== Desacetyldiltiazem ==

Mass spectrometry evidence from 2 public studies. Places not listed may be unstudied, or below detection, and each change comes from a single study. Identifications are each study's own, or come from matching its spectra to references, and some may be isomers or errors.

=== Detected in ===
  feces (Homo sapiens) | 1 study
  skin (Homo sapiens) | 1 study
  soil (microbial community) | 1 study